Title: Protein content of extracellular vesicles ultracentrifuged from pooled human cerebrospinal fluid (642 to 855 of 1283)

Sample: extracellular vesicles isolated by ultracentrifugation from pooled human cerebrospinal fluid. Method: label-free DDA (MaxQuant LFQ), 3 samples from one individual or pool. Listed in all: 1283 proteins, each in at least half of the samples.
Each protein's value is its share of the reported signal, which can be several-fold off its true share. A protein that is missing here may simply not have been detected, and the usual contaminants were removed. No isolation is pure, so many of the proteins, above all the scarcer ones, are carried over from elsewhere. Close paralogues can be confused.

rank	gene	abundance (ppm)	usual location
642	NECTIN1	24	cell membrane and cell junction
643	RAB7A	24	cytoplasmic vesicle and phagosome membrane
644	CHID1	23	secreted and lysosome
645	PSMA2	23	cytoplasm and nucleus
646	GALNT15	23	Golgi
647	AK1	23	cytoplasm
648	TSKU	23	secreted
649	LDLR	23	cell membrane and membrane
650	COL3A1	23	secreted and extracellular space
651	PRKCSH	23	endoplasmic reticulum
652	FNDC1	23	secreted
653	PAPPA	23	secreted
654	FLNA	23	cytoplasm and cell cortex
655	GOT2	22	mitochondrion and cell membrane
656	CYBB	22	cell membrane
657	CHST10	22	Golgi
658	GGH	22	secreted and extracellular space
659	FUCA1	22	lysosome
660	CFP	22	secreted
661	TOM1L1	22	Golgi and endosome membrane
662	GPRC5C	22	cell membrane and cytoplasmic vesicle membrane
663	IGFBP3	22	secreted and nucleus
664	IGFBP4	22	secreted
665	ICAM5	22	membrane
666	TAGLN	22	cytoplasm
667	IGKV3-15	21	secreted and cell membrane
668	PROC	21	secreted and Golgi
669	GALNT6	21	Golgi
670	NPTX2	21	secreted
671	RGMB	21	cell membrane and membrane raft
672	OLFM1	21	secreted and synapse
673	GDI1	21	cytoplasm and Golgi
674	ARHGDIA	21	cytoplasm
675	ADGRB1	21	cell membrane and cell projection
676	PROM1	21	apical cell membrane and cell projection
677	LPA	21	
678	RNASET2	20	secreted and lysosome
679	ITGB1	20	cell membrane and cell projection
680	TPI1	20	cytoplasm
681	IGKV1D-33	20	secreted and cell membrane
682	SVEP1	20	secreted and nucleus
683	YWHAG	20	cytoplasm and cytosol
684	B3GNT9	20	Golgi
685	CAMK2D	20	cell membrane and sarcolemma
686	TUBB	20	cytoplasm and cytoskeleton
687	VPS28	20	cell membrane and late endosome membrane
688	MELTF	20	cell membrane
689	CSF1	20	cell membrane and secreted
690	PSMB3	20	cytoplasm and nucleus
691	CRABP1	20	cytoplasm
692	LRP8	20	cell membrane and secreted
693	YWHAB	19	cytoplasm and melanosome
694	GALNT13	19	Golgi
695	LAMP2	19	lysosome and endosome membrane
696	TMEM132C	19	membrane
697	HS6ST1	19	membrane
698	PRND	19	cell membrane
699	GPC1	19	cell membrane and endosome
700	METRN	19	secreted
701	FIBIN	19	secreted and Golgi
702	BASP1	19	cell membrane and cell projection
703	SUSD5	19	membrane
704	DNER	19	cell membrane
705	CPAMD8	18	secreted and cell membrane
706	HVCN1	18	cell membrane and apical cell membrane
707	EZR	18	apical cell membrane and cell projection
708	PLEKHB1	18	membrane and cytoplasm
709	MAN1B1	18	endoplasmic reticulum
710	NEU1	18	lysosome and cell membrane
711	SFRP4	18	secreted
712	GOLM1	18	Golgi
713	IGHD	18	secreted and cell membrane
714	PTPRC	18	cell membrane and membrane raft
715	PTK7	17	membrane and cell junction
716	PTPRN	17	membrane and cytoplasmic vesicle
717	SAA1	17	secreted
718	MST1	17	secreted
719	TNFSF12/TNFSF13	17	cell membrane and secreted
720	TXN	17	nucleus and cytoplasm
721	PSMB4	17	cytoplasm and nucleus
722	HSPB1	17	cytoplasm and nucleus
723	ROR2	17	cell membrane
724	CTSZ	17	lysosome
725	CNTN4	17	cell membrane and secreted
726	NME2/NME2P1	17	cytoplasm and cell projection
727	SLC13A4	17	membrane
728	CTSA	17	lysosome
729	PFN1	17	cytoplasm and cytoskeleton
730	CYCS	17	mitochondrion
731	GALNT2	17	Golgi and secreted
732	PSMA3	17	cytoplasm and nucleus
733	SDF4	16	Golgi and cytoplasm
734	SPOCK1	16	secreted and extracellular space
735	CDC42	16	cell membrane and cytoplasm
736	PPT1	16	lysosome and secreted
737	FGL2	16	secreted
738	NLGN1	16	cell membrane and postsynaptic density
739	NT5E	16	cell membrane
740	VWA1	16	secreted and extracellular space
741	COL12A1	16	secreted and extracellular space
742	LYN	16	cell membrane and nucleus
743	ST3GAL6	16	Golgi
744	CBLN1	16	secreted and postsynaptic cell membrane
745	GNAS	16	cell membrane
746	HSP90AB1	16	cytoplasm and melanosome
747	CGREF1	15	secreted
748	GPI	15	cytoplasm and secreted
749	NDNF	15	secreted
750	CELSR2	15	cell membrane
751	SERINC5	15	cell membrane and cytoplasm
752	CRB2	15	apical cell membrane and cytoplasm
753	NRP2	15	membrane and secreted
754	GDF11	15	secreted
755	NRN1	15	cell membrane and synapse
756	PTGFRN	15	endoplasmic reticulum and Golgi
757	CTSL	15	lysosome and apical cell membrane
758	DPYSL2	15	cytoplasm and cytosol
759	GALNT18	15	Golgi
760	LGMN	15	lysosome
761	CD99L2	15	cell membrane and cell junction
762	B3GAT3	15	Golgi
763	IL17D	15	secreted
764	HLA-B	15	cell membrane and endoplasmic reticulum
765	IGFBP5	15	secreted and cytoplasm
766	PGM1	14	cytoplasm
767	TENM3	14	cell membrane and cell projection
768	TNFRSF21	14	cell membrane
769	CLN5	14	lysosome and membrane
770	ALDH1A1	14	cytoplasm and cytosol
771	SLC2A1	14	cell membrane and melanosome
772	ADGRL3	14	cell membrane and postsynaptic cell membrane
773	ICOSLG	14	cell membrane
774	BROX	14	nucleus
775	SLC22A8	14	basolateral cell membrane
776	NTRK2	14	cell membrane and endosome membrane
777	ABHD14A	14	cytoplasm and membrane
778	GFRA2	14	cell membrane
779	CTBS	14	lysosome
780	KCTD12	14	presynaptic cell membrane and postsynaptic cell membrane
781	ST6GAL2	14	Golgi
782	FOLR2	14	cell membrane and secreted
783	COMP	14	secreted and extracellular space
784	PSMB2	14	cytoplasm and nucleus
785	FABP5	14	cytoplasm and nucleus
786	CA10	14	
787	PARK7	13	cell membrane and cytoplasm
788	PCYOX1	13	lysosome
789	PCDH1	13	cell junction and cell membrane
790	SLC6A1	13	cell membrane and presynapse
791	ST8SIA4	13	Golgi and secreted
792	ADGRB2	13	cell membrane and secreted
793	LGALS3	13	cytoplasm and nucleus
794	YWHAQ	13	cytoplasm
795	FCGR3A/FCGR3B	13	cell membrane and secreted
796	NAGLU	13	lysosome
797	CLEC11A	13	cytoplasm and secreted
798	CEL	13	secreted
799	TINAGL1	13	secreted
800	ANXA7	13	
801	SIL1	13	endoplasmic reticulum
802	LEFTY2/LEFTY1	13	secreted
803	NPEPPS	13	cytoplasm and cytosol
804	ACAN	13	secreted and extracellular space
805	IFITM3	12	cell membrane and late endosome membrane
806	ADH1B/ADH1A	12	cytoplasm
807	MFAP5	12	secreted and extracellular space
808	LSR	12	cell membrane and cell junction
809	IGLC7	12	secreted and cell membrane
810	CBLN4	12	secreted and synapse
811	VSIG4	12	membrane
812	LIPA	12	lysosome
813	CAT	12	peroxisome
814	C1QTNF1	12	secreted
815	SRI	12	cytoplasm and sarcoplasmic reticulum membrane
816	RAN	12	nucleus and cytoplasm
817	CKB	12	cytoplasm and cytosol
818	CXCL16	12	cell membrane and secreted
819	NAXE	12	mitochondrion and secreted
820	HSPA13	12	microsome and endoplasmic reticulum
821	THBD	12	membrane
822	RAB6A/RAB6B	12	Golgi and cytoplasmic vesicle
823	NTNG1	12	cell membrane
824	APOC2	12	secreted
825	PCSK9	12	cytoplasm and secreted
826	AHNAK	11	nucleus
827	S100A10	11	
828	MFRP	11	apical cell membrane
829	S100B	11	cytoplasm and nucleus
830	COLEC12	11	membrane
831	FRRS1L	11	cell membrane and synapse
832	ACP2	11	lysosome
833	PVALB	11	
834	PDGFRB	11	cell membrane and cytoplasmic vesicle
835	C1QTNF4	11	secreted
836	CNTNAP5	11	membrane
837	WNT4	11	secreted and extracellular space
838	DBH	11	cytoplasmic vesicle and secretory vesicle lumen
839	WNT2B	11	secreted and extracellular space
840	GSTM3	11	cytoplasm
841	PROCR	11	membrane
842	CNPY3	11	endoplasmic reticulum
843	MAG	11	cell membrane and membrane raft
844	PLXNB1	11	cell membrane and secreted
845	AXL	11	cell membrane
846	DIPK2B	11	secreted
847	FDPS	11	cytoplasm
848	MAN2B2	11	secreted
849	CFHR2	11	secreted
850	IDUA	11	lysosome
851	FAM20C	10	Golgi and secreted
852	MATN2	10	secreted
853	SELENOF	10	endoplasmic reticulum
854	ESD	10	cytoplasm and cytoplasmic vesicle
855	H1-5	10	nucleus and chromosome